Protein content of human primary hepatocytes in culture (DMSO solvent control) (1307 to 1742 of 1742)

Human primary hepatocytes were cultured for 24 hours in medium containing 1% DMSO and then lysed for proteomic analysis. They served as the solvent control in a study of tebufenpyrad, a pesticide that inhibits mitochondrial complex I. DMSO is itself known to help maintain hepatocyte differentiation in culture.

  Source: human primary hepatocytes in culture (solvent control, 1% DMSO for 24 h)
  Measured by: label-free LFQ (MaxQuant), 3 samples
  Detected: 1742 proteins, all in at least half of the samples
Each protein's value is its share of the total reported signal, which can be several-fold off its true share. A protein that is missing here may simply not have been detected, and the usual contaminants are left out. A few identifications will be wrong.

TOMM22 (Mitochondrial import receptor subunit TOM22 homolog): 61 ppm; CCS (Copper chaperone for superoxide dismutase): 61 ppm; NDUFB11 (NADH dehydrogenase [ubiquinone] 1 beta subcomplex subunit 11, mitochondrial): 61 ppm; SCRN2 (Secernin-2): 61 ppm; SFPQ (Splicing factor, proline- and glutamine-rich): 61 ppm; NPC2 (NPC intracellular cholesterol transporter 2): 61 ppm; UBA5 (Ubiquitin-like modifier-activating enzyme 5): 61 ppm; SNRPE (Small nuclear ribonucleoprotein E): 61 ppm; TSN (Translin): 60 ppm; BZW1 (eIF5-mimic protein 2): 60 ppm.
SEPTIN9 (Septin-9): 60 ppm; CYP2C18 (Cytochrome P450 2C18): 60 ppm; PACSIN3 (Protein kinase C and casein kinase substrate in neurons protein 3): 60 ppm; CYP51A1 (Lanosterol 14-alpha demethylase): 60 ppm; IMPA1 (Inositol monophosphatase 1): 60 ppm; PTRH2 (Peptidyl-tRNA hydrolase 2, mitochondrial): 60 ppm; PABPC4 (Polyadenylate-binding protein 4): 60 ppm; ACOT9 (Acyl-coenzyme A thioesterase 9, mitochondrial): 60 ppm; NCLN (BOS complex subunit NCLN): 60 ppm; DDX6 (Probable ATP-dependent RNA helicase DDX6): 60 ppm.
TMEM120A (Transmembrane protein 120A): 60 ppm; ACAD9 (Complex I assembly factor ACAD9, mitochondrial): 60 ppm; CLPP (ATP-dependent Clp protease proteolytic subunit, mitochondrial): 60 ppm; TDO2 (Tryptophan 2,3-dioxygenase): 60 ppm; LYPLAL1 (Lysophospholipase-like protein 1): 60 ppm; GMPPA (Mannose-1-phosphate guanylyltransferase regulatory subunit alpha): 60 ppm; RTN1 (Reticulon-1): 60 ppm; PMM2 (Phosphomannomutase 2): 59 ppm; ATP6V1A (V-type proton ATPase catalytic subunit A): 59 ppm; TOLLIP (Toll-interacting protein): 59 ppm.
COQ5 (2-methoxy-6-polyprenyl-1,4-benzoquinol methylase, mitochondrial): 59 ppm; IGF2R (Cation-independent mannose-6-phosphate receptor): 59 ppm; EIF3E (Eukaryotic translation initiation factor 3 subunit E): 59 ppm; FGB (Fibrinogen beta chain): 59 ppm; OLA1 (Obg-like ATPase 1): 59 ppm; PDZK1/PDZK1P1 (Na(+)/H(+) exchange regulatory cofactor NHE-RF3): 59 ppm; DNAJA2 (DnaJ homolog subfamily A member 2): 59 ppm; MVP (Major vault protein): 59 ppm; PCTP (Phosphatidylcholine transfer protein): 59 ppm; NOMO2/NOMO1/NOMO3 (BOS complex subunit NOMO2): 59 ppm.
SQSTM1 (Sequestosome-1): 59 ppm; ACACB (Acetyl-CoA carboxylase 2): 58 ppm; TM9SF3 (Transmembrane 9 superfamily member 3): 58 ppm; EIF3M (Eukaryotic translation initiation factor 3 subunit M): 58 ppm; G3BP1 (Ras GTPase-activating protein-binding protein 1): 58 ppm; YARS1 (Tyrosine--tRNA ligase, cytoplasmic): 58 ppm; APOA4 (Apolipoprotein A-IV): 58 ppm; MT-ND1 (NADH-ubiquinone oxidoreductase chain 1): 58 ppm; TMPO (Lamina-associated polypeptide 2, isoforms beta/gamma): 58 ppm; GLB1 (Beta-galactosidase): 58 ppm.
NLN (Neurolysin, mitochondrial): 58 ppm; SERPINH1 (Serpin H1): 58 ppm; DDX19A/DDX19B (ATP-dependent RNA helicase DDX19A): 57 ppm; RSU1 (Ras suppressor protein 1): 57 ppm; COX7A2L (Cytochrome c oxidase subunit 7A2-like, mitochondrial): 57 ppm; RTRAF (RNA transcription, translation and transport factor protein): 57 ppm; TARDBP (TAR DNA-binding protein 43): 57 ppm; S100A11 (Protein S100-A11): 57 ppm; SSBP1 (Single-stranded DNA-binding protein, mitochondrial): 57 ppm; EHD1 (EH domain-containing protein 1): 57 ppm.
CLPTM1 (Putative lipid scramblase CLPTM1): 57 ppm; PACSIN2 (Protein kinase C and casein kinase substrate in neurons protein 2): 56 ppm; SEC62 (Translocation protein SEC62): 56 ppm; HNRNPH1 (Heterogeneous nuclear ribonucleoprotein H): 56 ppm; PTGR2 (Prostaglandin reductase 2): 56 ppm; CYP2C19 (Cytochrome P450 2C19): 56 ppm; ZMPSTE24 (CAAX prenyl protease 1 homolog): 56 ppm; LSM3 (U6 snRNA-associated Sm-like protein LSm3): 56 ppm; PSMD5 (26S proteasome non-ATPase regulatory subunit 5): 56 ppm; EGFR (Epidermal growth factor receptor): 55 ppm.
CSE1L (Exportin-2): 55 ppm; COPS2 (COP9 signalosome complex subunit 2): 55 ppm; PHKA2 (Phosphorylase b kinase regulatory subunit alpha, liver isoform): 55 ppm; HNRNPM (Heterogeneous nuclear ribonucleoprotein M): 55 ppm; SNX2 (Sorting nexin-2): 55 ppm; AP2M1 (AP-2 complex subunit mu): 55 ppm; SEC63 (Translocation protein SEC63 homolog): 55 ppm; CAST (Calpastatin): 55 ppm; HTATIP2 (Protein HTATIP2): 54 ppm; CHID1 (Chitinase domain-containing protein 1): 54 ppm.
SCO1 (Protein SCO1 homolog, mitochondrial): 54 ppm; CRYM (Ketimine reductase mu-crystallin): 54 ppm; HDHD5 (Haloacid dehalogenase-like hydrolase domain-containing 5): 54 ppm; HM13 (Signal peptide peptidase): 54 ppm; PEF1 (Peflin): 54 ppm; NPEPPS (Puromycin-sensitive aminopeptidase): 54 ppm; SNTB1 (Beta-1-syntrophin): 54 ppm; STAT1 (Signal transducer and activator of transcription 1-alpha/beta): 53 ppm; LRPAP1 (Alpha-2-macroglobulin receptor-associated protein): 53 ppm; MCTS1 (Malignant T-cell-amplified sequence 1): 53 ppm.
HDHD2 (Haloacid dehalogenase-like hydrolase domain-containing protein 2): 53 ppm; NSFL1C (NSFL1 cofactor p47): 53 ppm; TOM1 (Target of Myb1 membrane trafficking protein): 53 ppm; ETF1 (Eukaryotic peptide chain release factor subunit 1): 53 ppm; PTPA (Serine/threonine-protein phosphatase 2A activator): 53 ppm; APOA2 (Apolipoprotein A-II): 53 ppm; ALG5 (Dolichyl-phosphate beta-glucosyltransferase): 53 ppm; NAGS (N-acetylglutamate synthase, mitochondrial): 53 ppm; JPT2 (Jupiter microtubule associated homolog 2): 53 ppm; RPS27/RPS27L (Small ribosomal subunit protein eS27): 52 ppm.
IARS1 (Isoleucine--tRNA ligase, cytoplasmic): 52 ppm; KPNA1 (Importin subunit alpha-5): 52 ppm; SAMM50 (Sorting and assembly machinery component 50 homolog): 52 ppm; GCN1 (Stalled ribosome sensor GCN1): 52 ppm; CDK5RAP3 (CDK5 regulatory subunit-associated protein 3): 52 ppm; PRKDC (DNA-dependent protein kinase catalytic subunit): 52 ppm; LMF2 (Lipase maturation factor 2): 52 ppm; RAB21 (Ras-related protein Rab-21): 51 ppm; UBE2K (Ubiquitin-conjugating enzyme E2 K): 51 ppm; ALYREF (THO complex subunit 4): 51 ppm.
PLIN2 (Perilipin-2): 51 ppm; UBA6 (Ubiquitin-like modifier-activating enzyme 6): 51 ppm; CALU (Calumenin): 51 ppm; PIN1 (Peptidyl-prolyl cis-trans isomerase NIMA-interacting 1): 51 ppm; FARSB (Phenylalanine--tRNA ligase beta subunit): 51 ppm; CSNK2A1/CSNK2A3 (Casein kinase II subunit alpha): 51 ppm; EPS8L2 (Epidermal growth factor receptor kinase substrate 8-like protein 2): 51 ppm; GET3 (ATPase GET3): 50 ppm; CDC37 (Hsp90 co-chaperone Cdc37): 50 ppm; FAF2 (FAS-associated factor 2): 50 ppm.
PFAS (Phosphoribosylformylglycinamidine synthase): 50 ppm; ABCC2 (ATP-binding cassette sub-family C member 2): 50 ppm; COMTD1 (Catechol O-methyltransferase domain-containing protein 1): 50 ppm; GMPR2 (GMP reductase 2): 50 ppm; NDUFA1 (NADH dehydrogenase [ubiquinone] 1 alpha subcomplex subunit 1): 50 ppm; PLEC (Plectin): 50 ppm; AUH (Methylglutaconyl-CoA hydratase, mitochondrial): 50 ppm; CIAO1 (Probable cytosolic iron-sulfur protein assembly protein CIAO1): 50 ppm; MIA3 (Transport and Golgi organization protein 1 homolog): 50 ppm; HSPH1/HSPA4L (Heat shock protein 105 kDa): 50 ppm.
DDRGK1 (DDRGK domain-containing protein 1): 50 ppm; XPO1 (Exportin-1): 49 ppm; PDLIM2 (PDZ and LIM domain protein 2): 49 ppm; NMT1 (Glycylpeptide N-tetradecanoyltransferase 1): 49 ppm; ERH (Enhancer of rudimentary homolog): 49 ppm; APOB (Apolipoprotein B-100): 49 ppm; SEC24A (Protein transport protein Sec24A): 49 ppm; CYP4F12 (Cytochrome P450 4F12): 49 ppm; DAZAP1 (DAZ-associated protein 1): 49 ppm; LPGAT1 (Acyl-CoA:lysophosphatidylglycerol acyltransferase 1): 49 ppm.
PAFAH1B1 (Platelet-activating factor acetylhydrolase IB subunit beta): 49 ppm; GCAT (2-amino-3-ketobutyrate coenzyme A ligase, mitochondrial): 49 ppm; DCTN2 (Dynactin subunit 2): 48 ppm; GNAS (Guanine nucleotide-binding protein G(s) subunit alpha isoforms short): 48 ppm; SEPHS1 (Selenide, water dikinase 1): 48 ppm; AGPS (Alkyldihydroxyacetonephosphate synthase, peroxisomal): 48 ppm; GGCX (Vitamin K-dependent gamma-carboxylase): 48 ppm; CP (Ceruloplasmin): 48 ppm; TOMM40 (Mitochondrial import receptor subunit TOM40 homolog): 48 ppm; EIF5B (Eukaryotic translation initiation factor 5B): 48 ppm.
GLRX3 (Glutaredoxin-3): 48 ppm; MTARC1 (Mitochondrial amidoxime-reducing component 1): 47 ppm; DCTN1 (Dynactin subunit 1): 47 ppm; VAT1 (Synaptic vesicle membrane protein VAT-1 homolog): 47 ppm; PDCD5 (Programmed cell death protein 5): 47 ppm; JAGN1 (Protein jagunal homolog 1): 47 ppm; BCS1L (Mitochondrial chaperone BCS1): 47 ppm; DPYD (Dihydropyrimidine dehydrogenase [NADP(+)]): 47 ppm; PRKACA/PRKACB (cAMP-dependent protein kinase catalytic subunit alpha): 47 ppm; OXSM (3-oxoacyl-[acyl-carrier-protein] synthase, mitochondrial): 47 ppm.
ALDH16A1 (Aldehyde dehydrogenase family 16 member A1): 47 ppm; IDNK (Probable gluconokinase): 47 ppm; NAP1L4 (Nucleosome assembly protein 1-like 4): 47 ppm; SNRPF (Small nuclear ribonucleoprotein F): 47 ppm; PHYHD1 (Phytanoyl-CoA dioxygenase domain-containing protein 1): 46 ppm; CNPY3 (Protein canopy homolog 3): 46 ppm; CBX3 (Chromobox protein homolog 3): 46 ppm; ASMTL (Probable bifunctional dTTP/UTP pyrophosphatase/methyltransferase protein): 46 ppm; HDDC3 (Guanosine-3',5'-bis(diphosphate) 3'-pyrophosphohydrolase MESH1): 46 ppm; ALCAM (CD166 antigen): 46 ppm.
GSS (Glutathione synthetase): 46 ppm; RMDN3 (Regulator of microtubule dynamics protein 3): 46 ppm; USP14 (Ubiquitin carboxyl-terminal hydrolase 14): 45 ppm; MTAP (S-methyl-5'-thioadenosine phosphorylase): 45 ppm; CSNK2B (Casein kinase II subunit beta): 45 ppm; TMEM126A (Transmembrane protein 126A): 45 ppm; PDXP (Chronophin): 45 ppm; U2AF2 (Splicing factor U2AF 65 kDa subunit): 45 ppm; SNX1 (Sorting nexin-1): 45 ppm; CD151 (CD151 antigen): 44 ppm.
CYFIP1/CYFIP2 (Cytoplasmic FMR1-interacting protein 1): 44 ppm; HARS1 (Histidine--tRNA ligase, cytoplasmic): 44 ppm; DPM1 (Dolichol-phosphate mannosyltransferase subunit 1): 44 ppm; TRA2B (Transformer-2 protein homolog beta): 44 ppm; PSMD9 (26S proteasome non-ATPase regulatory subunit 9): 44 ppm; DCUN1D1 (DCN1-like protein 1): 43 ppm; UFC1 (Ubiquitin-fold modifier-conjugating enzyme 1): 43 ppm; ABCB11 (Bile salt export pump): 43 ppm; PPM1A/PPM1B (Protein phosphatase 1A): 43 ppm; SRP68 (Signal recognition particle subunit SRP68): 43 ppm.
LYPLA2 (Acyl-protein thioesterase 2): 43 ppm; ACTR1B (Beta-centractin): 43 ppm; TMED1 (Transmembrane emp24 domain-containing protein 1): 43 ppm; SIRT5 (NAD-dependent protein deacylase sirtuin-5, mitochondrial): 43 ppm; VPS26A (Vacuolar protein sorting-associated protein 26A): 43 ppm; SDF2L1 (Stromal cell-derived factor 2-like protein 1): 42 ppm; MAGT1 (Dolichyl-diphosphooligosaccharide--protein glycosyltransferase subunit MAGT1): 42 ppm; GBA3 (Cytosolic beta-glucosidase): 42 ppm; ACSL3 (Fatty acid CoA ligase Acsl3): 42 ppm; COQ8A (Atypical kinase COQ8A, mitochondrial): 42 ppm.
ADRM1 (Proteasomal ubiquitin receptor ADRM1): 42 ppm; AHCYL1/AHCYL2 (S-adenosylhomocysteine hydrolase-like protein 1): 42 ppm; DHX9 (ATP-dependent RNA helicase A): 42 ppm; CFB (Complement factor B): 42 ppm; MRPL46 (Large ribosomal subunit protein mL46): 42 ppm; MYO1C (Unconventional myosin-Ic): 42 ppm; ENPP1 (Ectonucleotide pyrophosphatase/phosphodiesterase family member 1): 42 ppm; TIMM9 (Mitochondrial import inner membrane translocase subunit Tim9): 42 ppm; IPO5 (Importin-5): 41 ppm; PDAP1 (28 kDa heat- and acid-stable phosphoprotein): 41 ppm.
CPNE6 (Copine-6): 41 ppm; DNM2/DNM1 (Dynamin-2): 41 ppm; LETM1 (Mitochondrial proton/calcium exchanger protein): 41 ppm; POLDIP2 (Polymerase delta-interacting protein 2): 41 ppm; SCFD1 (Sec1 family domain-containing protein 1): 41 ppm; ENOPH1 (Enolase-phosphatase E1): 41 ppm; HMGB3 (High mobility group protein B3): 41 ppm; PMPCB (Mitochondrial-processing peptidase subunit beta): 41 ppm; USP9X (Ubiquitin carboxyl-terminal hydrolase 9X): 41 ppm; DDX3X/DDX3Y (ATP-dependent RNA helicase DDX3X): 40 ppm.
ARSA (Arylsulfatase A): 40 ppm; TTPA (Alpha-tocopherol transfer protein): 40 ppm; TNPO1 (Transportin-1): 40 ppm; KDSR (3-ketodihydrosphingosine reductase): 40 ppm; PHKB (Phosphorylase b kinase regulatory subunit beta): 39 ppm; PAK2/PAK3 (Serine/threonine-protein kinase PAK 2): 39 ppm; PTGR3 (Prostaglandin reductase 3): 39 ppm; GNAI3 (Guanine nucleotide-binding protein G(i) subunit alpha-3): 39 ppm; SEC14L4 (SEC14-like protein 4): 39 ppm; CTSL (Procathepsin L): 39 ppm.
EIF3J (Eukaryotic translation initiation factor 3 subunit J): 39 ppm; PHYKPL (5-phosphohydroxy-L-lysine phospho-lyase): 38 ppm; TMBIM6 (Bax inhibitor 1): 38 ppm; SRI (Sorcin): 38 ppm; LANCL1 (Glutathione S-transferase LANCL1): 38 ppm; OGDHL (2-oxoglutarate dehydrogenase-like, mitochondrial): 38 ppm; GK/GK3 (Glycerol kinase): 37 ppm; MAN2C1 (Alpha-mannosidase 2C1): 37 ppm; SRP72 (Signal recognition particle subunit SRP72): 37 ppm; CORO1C (Coronin-1C): 37 ppm.
PITRM1 (Presequence protease, mitochondrial): 37 ppm; PEX11G (Peroxisomal membrane protein 11C): 37 ppm; CARS2 (Probable cysteine--tRNA ligase, mitochondrial): 37 ppm; PRPF19 (Pre-mRNA-processing factor 19): 37 ppm; ATAD1 (Outer mitochondrial transmembrane helix translocase): 37 ppm; COQ6 (Ubiquinone biosynthesis monooxygenase COQ6, mitochondrial): 37 ppm; PLOD2 (Procollagen-lysine,2-oxoglutarate 5-dioxygenase 2): 37 ppm; LRRFIP1/LRRFIP2 (Leucine-rich repeat flightless-interacting protein 1): 37 ppm; TRIM25 (E3 ubiquitin/ISG15 ligase TRIM25): 37 ppm; CSDE1 (Cold shock domain-containing protein E1): 37 ppm.
DYNLRB1/DYNLRB2 (Dynein light chain roadblock-type 1): 37 ppm; ACSF3 (Malonate--CoA ligase ACSF3, mitochondrial): 37 ppm; GCKR (Glucokinase regulatory protein): 37 ppm; CYP20A1 (Cytochrome P450 20A1): 37 ppm; PARP1 (Poly [ADP-ribose] polymerase 1): 37 ppm; DNAJB1 (DnaJ homolog subfamily B member 1): 36 ppm; RO60 (RNA-binding protein RO60): 36 ppm; DNAJC11 (DnaJ homolog subfamily C member 11): 36 ppm; CTSC (Dipeptidyl peptidase 1): 36 ppm; LUC7L2 (Putative RNA-binding protein Luc7-like 2): 36 ppm.
TXNDC12 (Thioredoxin domain-containing protein 12): 36 ppm; AP1S1 (AP-1 complex subunit sigma-1A): 36 ppm; COPS3 (COP9 signalosome complex subunit 3): 36 ppm; SLC25A18 (Mitochondrial glutamate carrier 2): 35 ppm; ABCC6 (ATP-binding cassette sub-family C member 6): 35 ppm; DBNL (Drebrin-like protein): 35 ppm; BIN1 (Myc box-dependent-interacting protein 1): 35 ppm; SELENOO (Protein adenylyltransferase SelO, mitochondrial): 35 ppm; SUGT1 (Protein SGT1 homolog): 35 ppm; VPS4B (Vacuolar protein sorting-associated protein 4B): 35 ppm.
MARS1 (Methionine--tRNA ligase, cytoplasmic): 35 ppm; RPE (Ribulose-phosphate 3-epimerase): 35 ppm; AP1M1 (AP-1 complex subunit mu-1): 35 ppm; MT1F (Metallothionein-1F): 35 ppm; RMDN1 (Regulator of microtubule dynamics protein 1): 35 ppm; UPF1 (Regulator of nonsense transcripts 1): 35 ppm; XPNPEP1 (Xaa-Pro aminopeptidase 1): 35 ppm; PPCS (Phosphopantothenate--cysteine ligase): 35 ppm; MYORG (Myogenesis-regulating glycosidase): 35 ppm; SORBS2 (Sorbin and SH3 domain-containing protein 2): 34 ppm.
VPS25 (Vacuolar protein-sorting-associated protein 25): 34 ppm; AMBP (Protein AMBP): 34 ppm; TATDN1 (Deoxyribonuclease TATDN1): 34 ppm; LRP1 (Prolow-density lipoprotein receptor-related protein 1): 34 ppm; ABCF1 (ATP-binding cassette sub-family F member 1): 34 ppm; TIMM50 (Mitochondrial import inner membrane translocase subunit TIM50): 34 ppm; PTPN11 (Tyrosine-protein phosphatase non-receptor type 11): 34 ppm; TWF1 (Twinfilin-1): 34 ppm; NUDT9 (ADP-ribose pyrophosphatase, mitochondrial): 34 ppm; SEC24D (Protein transport protein Sec24D): 34 ppm.
ATPAF2 (ATP synthase mitochondrial F1 complex assembly factor 2): 34 ppm; TMOD3 (Tropomodulin-3): 33 ppm; RPA1 (Replication protein A 70 kDa DNA-binding subunit): 33 ppm; DPM3 (Dolichol-phosphate mannosyltransferase subunit 3): 33 ppm; RALA/RALB (Ras-related protein Ral-A): 33 ppm; ALG2 (Alpha-1,3/1,6-mannosyltransferase ALG2): 33 ppm; DNAJA3 (DnaJ homolog subfamily A member 3, mitochondrial): 33 ppm; RPA2 (Replication protein A 32 kDa subunit): 33 ppm; MAPK1 (Mitogen-activated protein kinase 1): 33 ppm; INF2 (Inverted formin-2): 33 ppm.
COPS4 (COP9 signalosome complex subunit 4): 33 ppm; DDX17 (Probable ATP-dependent RNA helicase DDX17): 33 ppm; STARD5 (StAR-related lipid transfer protein 5): 33 ppm; PRCP (Lysosomal Pro-X carboxypeptidase): 33 ppm; COBLL1 (Cordon-bleu protein-like 1): 33 ppm; MRI1 (Methylthioribose-1-phosphate isomerase): 32 ppm; IPO7 (Importin-7): 32 ppm; ECPAS (Proteasome adapter and scaffold protein ECM29): 32 ppm; LPP (Lipoma-preferred partner): 32 ppm; CLPB (Mitochondrial disaggregase): 32 ppm.
TRMT10C (tRNA methyltransferase 10 homolog C): 32 ppm; VWA8 (von Willebrand factor A domain-containing protein 8): 32 ppm; FARSA (Phenylalanine--tRNA ligase alpha subunit): 31 ppm; MYG1 (MYG1 exonuclease): 31 ppm; CRIP2 (Cysteine-rich protein 2): 31 ppm; ACAD10 (Acyl-CoA dehydrogenase family member 10): 31 ppm; PRKCA/PRKCB (Protein kinase C alpha type): 31 ppm; PIK3AP1 (Phosphoinositide 3-kinase adapter protein 1): 31 ppm; CAPN2 (Calpain-2 catalytic subunit): 31 ppm; SIRT3 (NAD-dependent protein deacetylase sirtuin-3, mitochondrial): 31 ppm.
PTGES2 (Prostaglandin E synthase 2): 31 ppm; ENDOG (Endonuclease G, mitochondrial): 31 ppm; UBE2V1/UBE2V2 (Ubiquitin-conjugating enzyme E2 variant 1): 31 ppm; SERPING1 (Plasma protease C1 inhibitor): 31 ppm; ATAD3A/ATAD3C (ATPase family AAA domain-containing protein 3A): 31 ppm; AP2A1 (AP-2 complex subunit alpha-1): 31 ppm; PEX11B (Peroxisomal membrane protein 11B): 30 ppm; NAGA (Alpha-N-acetylgalactosaminidase): 30 ppm; DPP9 (Dipeptidyl peptidase 9): 30 ppm; ABCC3 (ATP-binding cassette sub-family C member 3): 30 ppm.
NFIC/NFIA/NFIB/… (Nuclear factor 1 C-type): 30 ppm; SEC24B (Protein transport protein Sec24B): 30 ppm; SLC35A3 (UDP-N-acetylglucosamine transporter): 30 ppm; GHITM (Growth hormone-inducible transmembrane protein): 30 ppm; THOP1 (Thimet oligopeptidase): 30 ppm; GFM1 (Elongation factor G, mitochondrial): 30 ppm; SKIC8 (Superkiller complex protein 8): 29 ppm; FARP1 (FERM, ARHGEF and pleckstrin domain-containing protein 1): 29 ppm; CUL4A/CUL4B (Cullin-4A): 29 ppm; SLC3A2 (Amino acid transporter heavy chain SLC3A2): 29 ppm.
PICALM (Phosphatidylinositol-binding clathrin assembly protein): 29 ppm; SLC35A4 (SLC35A4 upstream open reading frame protein): 29 ppm; DNM1L (Dynamin-1-like protein): 29 ppm; SLC25A17 (Peroxisomal membrane protein PMP34): 29 ppm; AGPAT3 (1-acyl-sn-glycerol-3-phosphate acyltransferase gamma): 28 ppm; SNX5 (Sorting nexin-5): 28 ppm; SYAP1 (Synapse-associated protein 1): 28 ppm; GMFB (Glia maturation factor beta): 28 ppm; PHKG2 (Phosphorylase b kinase gamma catalytic chain, liver/testis isoform): 28 ppm; MTX2 (Metaxin-2): 28 ppm.
LSM2 (U6 snRNA-associated Sm-like protein LSm2): 28 ppm; FLII (Protein flightless-1 homolog): 28 ppm; PCNA (Proliferating cell nuclear antigen): 28 ppm; SF3A3 (Splicing factor 3A subunit 3): 28 ppm; PSMB10 (Proteasome subunit beta type-10): 27 ppm; RRAS2 (Ras-related protein R-Ras2): 27 ppm; LBR (Delta(14)-sterol reductase LBR): 27 ppm; PIN4 (Peptidyl-prolyl cis-trans isomerase NIMA-interacting 4): 27 ppm; DLG1 (Disks large homolog 1): 27 ppm; U2AF1/U2AF1L4 (Splicing factor U2AF 35 kDa subunit): 27 ppm.
GRB2 (Growth factor receptor-bound protein 2): 27 ppm; PYCR3 (Pyrroline-5-carboxylate reductase 3): 27 ppm; MECR (Enoyl-[acyl-carrier-protein] reductase, mitochondrial): 27 ppm; ENOSF1 (Mitochondrial enolase superfamily member 1): 27 ppm; AHSA1 (Activator of 90 kDa heat shock protein ATPase homolog 1): 27 ppm; ALG12 (Dol-P-Man:Man(7)GlcNAc(2)-PP-Dol alpha-1,6-mannosyltransferase): 27 ppm; SEL1L (Protein sel-1 homolog 1): 26 ppm; VAV2 (Guanine nucleotide exchange factor VAV2): 26 ppm; SDR39U1 (Epimerase family protein SDR39U1): 26 ppm; CLINT1 (Clathrin interactor 1): 26 ppm.
ELAVL1 (ELAV-like protein 1): 26 ppm; RAB13 (Ras-related protein Rab-13): 26 ppm; TIMM23 (Mitochondrial import inner membrane translocase subunit Tim23): 26 ppm; EIF2B5 (Translation initiation factor eIF2B subunit epsilon): 25 ppm; GAS2 (Growth arrest-specific protein 2): 25 ppm; JUP (Junction plakoglobin): 25 ppm; FAM3C (Protein FAM3C): 25 ppm; ACAD8 (Isobutyryl-CoA dehydrogenase, mitochondrial): 25 ppm; PFKFB1 (6-phosphofructo-2-kinase/fructose-2,6-bisphosphatase 1): 25 ppm; NUDT6 (Nucleoside diphosphate-linked moiety X motif 6): 25 ppm.
EIF4G2 (Eukaryotic translation initiation factor 4 gamma 2): 25 ppm; RAB35 (Ras-related protein Rab-35): 25 ppm; TBL2 (Transducin beta-like protein 2): 24 ppm; NUDT2 (Bis(5'-nucleosyl)-tetraphosphatase [asymmetrical]): 24 ppm; COPS8 (COP9 signalosome complex subunit 8): 24 ppm; CLPTM1L (Lipid scramblase CLPTM1L): 24 ppm; VPS26B (Vacuolar protein sorting-associated protein 26B): 23 ppm; EEA1 (Early endosome antigen 1): 23 ppm; NUDT16 (U8 snoRNA-decapping enzyme): 23 ppm; KDELR1 (ER lumen protein-retaining receptor 1): 23 ppm.
MYH10 (Myosin-10): 23 ppm; PLIN3 (Perilipin-3): 23 ppm; FAM98A (Protein FAM98A): 23 ppm; RPL38 (Large ribosomal subunit protein eL38): 23 ppm; RMND1 (Required for meiotic nuclear division protein 1 homolog): 23 ppm; CARS1 (Cysteine--tRNA ligase, cytoplasmic): 22 ppm; ABCA6 (ATP-binding cassette sub-family A member 6): 22 ppm; LZIC (Protein LZIC): 22 ppm; PALM3 (Paralemmin-3): 22 ppm; TBRG4 (FAST kinase domain-containing protein 4): 22 ppm.
SLCO2B1 (Solute carrier organic anion transporter family member 2B1): 22 ppm; MARCHF5 (E3 ubiquitin-protein ligase MARCHF5): 22 ppm; LSM6 (U6 snRNA-associated Sm-like protein LSm6): 22 ppm; GORASP2 (Golgi reassembly-stacking protein 2): 21 ppm; PPOX (Protoporphyrinogen oxidase): 21 ppm; COPS5 (COP9 signalosome complex subunit 5): 21 ppm; IBA57 (Iron-sulfur cluster assembly factor IBA57, mitochondrial): 21 ppm; ITPR2 (Inositol 1,4,5-trisphosphate-gated calcium channel ITPR2): 20 ppm; ARFGAP2 (ADP-ribosylation factor GTPase-activating protein 2): 20 ppm; ASAH1 (Acid ceramidase): 20 ppm.
CUL1 (Cullin-1): 20 ppm; CDA (Cytidine deaminase): 20 ppm; SRP54 (Signal recognition particle subunit SRP54): 20 ppm; FKBP8 (Peptidyl-prolyl cis-trans isomerase FKBP8): 20 ppm; UBXN1 (UBX domain-containing protein 1): 19 ppm; DHRS7B (Dehydrogenase/reductase SDR family member 7B): 19 ppm; CTBP1 (C-terminal-binding protein 1): 19 ppm; TMEM14A (Transmembrane protein 14A): 19 ppm; COMMD9 (COMM domain-containing protein 9): 19 ppm; HGS (Hepatocyte growth factor-regulated tyrosine kinase substrate): 19 ppm.
ATXN10 (Ataxin-10): 19 ppm; HLA-C (HLA class I histocompatibility antigen, C alpha chain): 18 ppm; MYO18A (Unconventional myosin-XVIIIa): 18 ppm; TOR1AIP2 (Torsin-1A-interacting protein 2): 18 ppm; DGAT1 (Diacylglycerol O-acyltransferase 1): 18 ppm; NAAA (N-acylethanolamine-hydrolyzing acid amidase): 18 ppm; DPY30 (Protein dpy-30 homolog): 18 ppm; PITPNA (Phosphatidylinositol transfer protein alpha isoform): 18 ppm; SHTN1 (Shootin-1): 17 ppm; VPS35L (VPS35 endosomal protein-sorting factor-like): 17 ppm.
TFR2 (Transferrin receptor protein 2): 16 ppm; SGTA (Small glutamine-rich tetratricopeptide repeat-containing protein alpha): 15 ppm; H1-4/H1-2/H1-3/… (Histone H1.4): 15 ppm; GDI1 (Rab GDP dissociation inhibitor alpha): 14 ppm; CROT (Peroxisomal carnitine O-octanoyltransferase): 14 ppm; USP7 (Ubiquitin carboxyl-terminal hydrolase 7): 14 ppm.